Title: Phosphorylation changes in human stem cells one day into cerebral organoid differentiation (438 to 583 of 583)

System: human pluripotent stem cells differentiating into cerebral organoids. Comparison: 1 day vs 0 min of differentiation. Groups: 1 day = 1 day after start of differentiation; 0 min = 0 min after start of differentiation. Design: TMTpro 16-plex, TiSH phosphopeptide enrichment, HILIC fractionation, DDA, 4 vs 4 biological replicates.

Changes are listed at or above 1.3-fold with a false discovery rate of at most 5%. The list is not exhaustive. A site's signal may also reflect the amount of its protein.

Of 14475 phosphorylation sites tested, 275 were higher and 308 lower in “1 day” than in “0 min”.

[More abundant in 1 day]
TMCC2 S438 (Transmembrane and coiled-coil domains protein 2) [O75069]  1.3×, 4/4 agree
PALLD S1104 (Palladin) [Q8WX93]  1.3×, 4/4 agree
MAP1B S2072 (Microtubule-associated protein 1B) [P46821]  1.3×, 4/4 agree
SKP2 S64 (S-phase kinase-associated protein 2) [Q13309]  1.3×, 4/4 agree
NCOR1 S1234 (Nuclear receptor corepressor 1) [O75376]  1.3×, 3/3 agree
PTPN13 S240 (Tyrosine-protein phosphatase non-receptor type 13) [Q12923]  1.3×, 4/4 agree
CLGN S554 (Calmegin) [O14967]  1.3×, 4/4 agree
MAP1A S1818 (Microtubule-associated protein 1A) [P78559]  1.3×, 4/4 agree
HECW2 S1042 (E3 ubiquitin-protein ligase HECW2) [Q9P2P5]  1.3×, 4/4 agree
LUZP1 S574 (Leucine zipper protein 1) [Q86V48]  1.3×, 4/4 agree
ATP2B1 S1182 (Plasma membrane calcium-transporting ATPase 1) [P20020]  1.3×, 4/4 agree
KIF4A S815 (Chromosome-associated kinesin KIF4A) [O95239]  1.3×, 4/4 agree
BABAM1 S29 (BRISC and BRCA1-A complex member 1) [Q9NWV8]  1.3×, 4/4 agree
EPB41L5 S517 (Band 4.1-like protein 5) [Q9HCM4]  1.3×, 4/4 agree
MAP2 T1616 (Microtubule-associated protein 2) [P11137]  1.3×, 4/4 agree
SYMPK T1257 (Symplekin) [Q92797]  1.3×, 4/4 agree
DAB2IP S978 (Disabled homolog 2-interacting protein) [Q5VWQ8]  1.3×, 4/4 agree
RASA2 S234 (Ras GTPase-activating protein 2) [A0A0A0MSJ9]  1.3×, 4/4 agree
SLC8A2 S622 (Sodium/calcium exchanger 2) [Q9UPR5]  1.3×, 4/4 agree
SPEN S2159 (Msx2-interacting protein) [Q96T58]  1.3×, 4/4 agree
BCL9 S857 (B-cell CLL/lymphoma 9 protein) [O00512]  1.3×, 4/4 agree
ATP2B1 S1177 (Plasma membrane calcium-transporting ATPase 1) [P20020]  1.3×, 4/4 agree
ASXH1 S503 (Putative Polycomb group protein ASXL1) [A0A494C1R1]  1.3×, 4/4 agree
PTPN13 S1082 (Tyrosine-protein phosphatase non-receptor type 13) [Q12923]  1.3×, 4/4 agree
TNS3 S776 (Tensin-3) [Q68CZ2]  1.3×, 4/4 agree
TIPIN T244 (TIMELESS-interacting protein) [Q9BVW5]  1.3×, 3/3 agree
AHDC1 S1064 (Transcription factor Gibbin) [Q5TGY3]  1.3×, 4/4 agree
PDLIM5 S228 (PDZ and LIM domain protein 5) [Q96HC4]  1.3×, 4/4 agree
SKP2 S57 (S-phase kinase-associated protein 2) [Q13309]  1.3×, 4/4 agree
PDCD4 S76 (Programmed cell death protein 4) [Q53EL6]  1.3×, 4/4 agree
PRPS2 T272 (Ribose-phosphate pyrophosphokinase 2) [P11908]  1.3×, 3/3 agree
NLGN3 S745 (Neuroligin-3) [Q9NZ94]  1.3×, 4/4 agree
AHDC1 S596 (Transcription factor Gibbin) [Q5TGY3]  1.3×, 4/4 agree
NSD2 T114 (Histone-lysine N-methyltransferase NSD2) [O96028]  1.3×, 4/4 agree
YAP1 S164 (Transcriptional coactivator YAP1) [P46937]  1.3×, 4/4 agree
NOVA1 S154 (RNA-binding protein Nova-1) [P51513]  1.3×, 4/4 agree
PAPOLG S552 (Poly(A) polymerase gamma) [Q9BWT3]  1.3×, 4/4 agree
PAK2 T143 (Serine/threonine-protein kinase PAK 2) [Q13177]  1.3×, 3/3 agree
EP400 S736 (E1A-binding protein p400) [Q96L91]  1.3×, 4/4 agree
LATS1 S464 (Serine/threonine-protein kinase LATS1) [O95835]  1.3×, 4/4 agree
NCOR1 T1522 (Nuclear receptor corepressor 1) [O75376]  1.3×, 4/4 agree
EPB41 S95 (Protein 4.1) [P11171]  1.3×, 4/4 agree
MAPRE2 S200 (Microtubule-associated protein RP/EB family member 2) [Q15555]  1.3×, 4/4 agree
NCOR1 S2184 (Nuclear receptor corepressor 1) [O75376]  1.3×, 4/4 agree
KAZN S367 (Kazrin) [Q674X7]  1.3×, 4/4 agree
PHF6 S155 (PHD finger protein 6) [Q8IWS0]  1.3×, 4/4 agree
KCTD15 S35 (BTB/POZ domain-containing protein KCTD15) [Q96SI1]  1.3×, 4/4 agree
ATP2B1 S1155 (Plasma membrane calcium-transporting ATPase 1) [P20020]  1.3×, 4/4 agree
KIF4A S951 (Chromosome-associated kinesin KIF4A) [O95239]  1.3×, 4/4 agree
CDK16 S138 (Cyclin-dependent kinase 16) [Q00536]  1.3×, 4/4 agree
FAM161A S650 (Protein FAM161A) [Q3B820]  1.3×, 4/4 agree
USP42 S1166 (Ubiquitin carboxyl-terminal hydrolase 42) [Q9H9J4]  1.3×, 4/4 agree
SIK2 S534 (Serine/threonine-protein kinase SIK2) [Q9H0K1]  1.3×, 4/4 agree
SART1 S448 (U4/U6.U5 tri-snRNP-associated protein 1) [O43290]  1.3×, 4/4 agree
NES S1347 (Nestin) [P48681]  1.3×, 3/3 agree
PFKFB2 S483 (6-phosphofructo-2-kinase/fructose-2,6-bisphosphatase 2) [O60825]  1.3×, 4/4 agree
PHF6 S154 (PHD finger protein 6) [Q8IWS0]  1.3×, 4/4 agree

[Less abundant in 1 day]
ZSCAN10 S208 (Zinc finger and SCAN domain-containing protein 10) [Q96SZ4]  1.4×, 4/4 agree
ARHGEF16 S174 (Rho guanine nucleotide exchange factor 16) [Q5VV41]  1.4×, 4/4 agree
SRSF2 S191 (Serine/arginine-rich splicing factor 2) [Q01130]  1.4×, 4/4 agree
F11R S287 (Junctional adhesion molecule A) [Q9Y624]  1.4×, 4/4 agree
ELMSAN1 S923 (ELM2 and SANT domain-containing protein 1) [A0A0A0MSU2]  1.4×, 3/3 agree
EIF2AK3 S1096 (Eukaryotic translation initiation factor 2-alpha kinase 3) [Q9NZJ5]  1.4×, 4/4 agree
RRBP1 T235 (Ribosome-binding protein 1) [Q9P2E9]  1.4×, 4/4 agree
SEMA6A S698 (Semaphorin-6A) [Q9H2E6]  1.4×, 4/4 agree
NUP153 S614 (Nuclear pore complex protein Nup153) [P49790]  1.4×, 3/3 agree
SRRM1 S560 (Serine/arginine repetitive matrix protein 1) [Q8IYB3]  1.4×, 4/4 agree
BCL9L S991 (B-cell CLL/lymphoma 9-like protein) [Q86UU0]  1.4×, 4/4 agree
ARRB1 T410 (Beta-arrestin-1) [P49407]  1.4×, 3/3 agree
K7EQZ3 S97 (Kunitz-type protease inhibitor 2)  1.4×, 3/3 agree
RRBP1 T225 (Ribosome-binding protein 1) [Q9P2E9]  1.4×, 4/4 agree
VASH2 S302 (Tubulinyl-Tyr carboxypeptidase 2) [Q86V25]  1.4×, 4/4 agree
RSL1D1 T401 (Ribosomal L1 domain-containing protein 1) [O76021]  1.4×, 4/4 agree
SEMA6A S796 (Semaphorin-6A) [Q9H2E6]  1.4×, 4/4 agree
IRS2 S1100 (Insulin receptor substrate 2) [Q9Y4H2]  1.4×, 4/4 agree
MXRA7 S144 (Matrix-remodeling-associated protein 7) [P84157]  1.4×, 4/4 agree
DDX21 S71 (Nucleolar RNA helicase 2) [Q9NR30]  1.4×, 4/4 agree
MARCKS S118 (Myristoylated alanine-rich C-kinase substrate) [P29966]  1.4×, 3/3 agree
SRSF10 S160 (Serine/arginine-rich splicing factor 10) [O75494]  1.4×, 4/4 agree
TJP2 S702 (Tight junction protein 2) [Q9UDY2]  1.4×, 4/4 agree
PRKCA S319 (Protein kinase C alpha type) [P17252]  1.4×, 3/3 agree
DNMT3B S136 (DNA (cytosine-5)-methyltransferase 3B) [Q9UBC3]  1.3×, 4/4 agree
DTNA S662 (Dystrobrevin alpha) [Q9Y4J8]  1.3×, 4/4 agree
F11R S284 (Junctional adhesion molecule A) [Q9Y624]  1.3×, 4/4 agree
QSER1 S615 (Glutamine and serine-rich protein 1) [Q2KHR3]  1.3×, 4/4 agree
CEBPZ S149 (CCAAT/enhancer-binding protein zeta) [Q03701]  1.3×, 3/3 agree
DDX18 S136 (ATP-dependent RNA helicase DDX18) [Q9NVP1]  1.3×, 3/3 agree
MAP4 S696 (Microtubule-associated protein) [P27816]  1.3×, 4/4 agree
MAP7 S365 (Ensconsin) [Q14244]  1.3×, 4/4 agree
MAP7 T277 (Ensconsin) [Q14244]  1.3×, 4/4 agree
SRRM1 S292 (Serine/arginine repetitive matrix protein 1) [Q8IYB3]  1.3×, 4/4 agree
ZYX S259 (Zyxin) [Q15942]  1.3×, 4/4 agree
NHSL2 S1143 (NHS-like protein 2) [Q5HYW2]  1.3×, 4/4 agree
DCLK1 S353 (Serine/threonine-protein kinase DCLK1) [O15075]  1.3×, 4/4 agree
EPB41L3 S762 (Band 4.1-like protein 3) [Q9Y2J2]  1.3×, 4/4 agree
DENND4C S1225 (DENN domain-containing protein 4C) [Q5VZ89]  1.3×, 4/4 agree
SRRM1 S211 (Serine/arginine repetitive matrix protein 1) [Q8IYB3]  1.3×, 4/4 agree
RASGRF2 S718 (Ras-specific guanine nucleotide-releasing factor 2) [O14827]  1.3×, 4/4 agree
PHIP S1281 (PH-interacting protein) [Q8WWQ0]  1.3×, 4/4 agree
VCX3B S27 (Variable charge X-linked protein 2) [A0A0A0MT50]  1.3×, 4/4 agree
DNMT3B S82 (DNA (cytosine-5)-methyltransferase 3B) [Q9UBC3]  1.3×, 4/4 agree
LMO7 S704 (LIM domain only protein 7) [Q8WWI1]  1.3×, 3/3 agree
ORC1 S287 (Origin recognition complex subunit 1) [Q13415]  1.3×, 4/4 agree
PPP1R13B S671 (Apoptosis-stimulating of p53 protein 1) [Q96KQ4]  1.3×, 3/3 agree
PSMA5 S56 (Proteasome subunit alpha type-5) [P28066]  1.3×, 3/3 agree
MAP7 S209 (Ensconsin) [Q14244]  1.3×, 4/4 agree
PALM2AKAP2 S979 (PALM2-AKAP2 fusion protein) [Q9Y2D5]  1.3×, 4/4 agree
SRRM2 S1842 (Serine/arginine repetitive matrix protein 2) [Q9UQ35]  1.3×, 4/4 agree
FLNB S983 (Filamin-B) [O75369]  1.3×, 4/4 agree
MACROH2A1 S138 (Core histone macro-H2A.1) [O75367]  1.3×, 4/4 agree
KLRG2 S47 (Killer cell lectin-like receptor subfamily G member 2) [A4D1S0]  1.3×, 4/4 agree
TMEM51 S182 (Transmembrane protein 51) [Q9NW97]  1.3×, 3/3 agree
PJA1 S70 (E3 ubiquitin-protein ligase Praja-1) [Q8NG27]  1.3×, 4/4 agree
LEMD3 S331 (Inner nuclear membrane protein Man1) [Q9Y2U8]  1.3×, 3/3 agree
DTNA S560 (Dystrobrevin alpha) [Q9Y4J8]  1.3×, 4/4 agree
DPPA4 T215 (Developmental pluripotency-associated protein 4) [Q7L190]  1.3×, 4/4 agree
ZHX2 S719 (Zinc fingers and homeoboxes protein 2) [Q9Y6X8]  1.3×, 4/4 agree
NOC2L S56 (Nucleolar complex protein 2 homolog) [Q9Y3T9]  1.3×, 4/4 agree
ASAP3 S862 (Arf-GAP with SH3 domain, ANK repeat and PH domain-containing protein 3) [Q8TDY4]  1.3×, 4/4 agree
FAM169A S399 (Soluble lamin-associated protein of 75 kDa) [Q9Y6X4]  1.3×, 4/4 agree
SRRM1 S707 (Serine/arginine repetitive matrix protein 1) [Q8IYB3]  1.3×, 4/4 agree
NOC2L S58 (Nucleolar complex protein 2 homolog) [Q9Y3T9]  1.3×, 4/4 agree
SHANK2 S727 (SH3 and multiple ankyrin repeat domains protein 2) [H7C1X5]  1.3×, 4/4 agree
LMOD1 S555 (Leiomodin-1) [P29536]  1.3×, 4/4 agree
POLM S235 [Q9H980]  1.3×, 4/4 agree
NCKAP5L S630 (Nck-associated protein 5-like) [Q9HCH0]  1.3×, 4/4 agree
YTHDC1 S294 (YTH domain-containing protein 1) [Q96MU7]  1.3×, 4/4 agree
C6orf132 S1011 (Uncharacterized protein C6orf132) [Q5T0Z8]  1.3×, 4/4 agree
INADL S522 (InaD-like protein) [A0A2R8Y549]  1.3×, 4/4 agree
SRRM2 S510 (Serine/arginine repetitive matrix protein 2) [Q9UQ35]  1.3×, 4/4 agree
CERS2 S341 (Ceramide synthase 2) [Q96G23]  1.3×, 4/4 agree
ATF7IP S334 (Activating transcription factor 7-interacting protein 1) [Q6VMQ6]  1.3×, 4/4 agree
KLHL24 S19 (Kelch-like protein 24) [Q6TFL4]  1.3×, 3/3 agree
IRF2BPL S659 (Probable E3 ubiquitin-protein ligase IRF2BPL) [Q9H1B7]  1.3×, 4/4 agree
LMNA S392 (Prelamin-A/C) [P02545]  1.3×, 4/4 agree
PRKD2 S396 (Serine/threonine-protein kinase D2) [Q9BZL6]  1.3×, 4/4 agree
SDCCAG8 S92 (Serologically defined colon cancer antigen 8) [Q86SQ7]  1.3×, 4/4 agree
HYPK S30 (Huntingtin-interacting protein K) [Q9NX55]  1.3×, 4/4 agree
EPB41L3 T462 (Band 4.1-like protein 3) [Q9Y2J2]  1.3×, 4/4 agree
L1TD1 S573 (LINE-1 type transposase domain-containing protein 1) [Q5T7N2]  1.3×, 3/3 agree
SRSF4 S406 (Serine/arginine-rich splicing factor 4) [Q08170]  1.3×, 4/4 agree
TRIP12 S1105 (E3 ubiquitin-protein ligase TRIP12) [A0A6Q8PHK0]  1.3×, 4/4 agree
TJP2 S441 (Tight junction protein 2) [Q9UDY2]  1.3×, 4/4 agree
SRRM2 S204 (Serine/arginine repetitive matrix protein 2) [Q9UQ35]  1.3×, 4/4 agree
RPL18 T158 (60S ribosomal protein L18) [Q07020]  1.3×, 4/4 agree
JPT1 S80 (Jupiter microtubule associated homolog 1) [Q9UK76]  1.3×, 4/4 agree